== Anti-tRip co-immunoprecipitation from Plasmodium berghei blood-stage parasites: wild type versus tRip knockout ==

The tRNA import protein tRip is a Plasmodium membrane protein that carries an N-terminal GST-like domain, like the scaffolding proteins that hold cytosolic aminoacyl-tRNA synthetases together in a multi-synthetase complex. Extracts of blood-stage P. berghei parasites, taken from infected mice, were immunoprecipitated with an antibody against tRip. The same pull-down from tRip knockout parasites serves as a negative control, so proteins recovered only from wild-type extracts are candidate tRip partners.

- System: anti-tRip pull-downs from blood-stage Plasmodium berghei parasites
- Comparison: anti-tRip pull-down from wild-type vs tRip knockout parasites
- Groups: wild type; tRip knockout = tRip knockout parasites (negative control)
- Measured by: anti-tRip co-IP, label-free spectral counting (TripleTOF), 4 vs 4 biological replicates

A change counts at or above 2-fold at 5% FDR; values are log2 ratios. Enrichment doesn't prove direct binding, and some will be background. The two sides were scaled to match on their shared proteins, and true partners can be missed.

Of 330 proteins compared, 2 were enriched.

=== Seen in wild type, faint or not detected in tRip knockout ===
PBANKA_130620 (tRNA binding protein, putative) [A0A077XFM0]: 4/4 replicates; PBANKA_136200 (Glutamate--tRNA ligase, putative) [A0A077XJI3]: 4/4 replicates.

Two proteins stand out: tRip itself, the bait, and the parasite glutamyl-tRNA synthetase, which assembles with tRip through its GST-like domain. The starting material is infected mouse blood, so many host proteins are recovered nonspecifically in both pull-downs.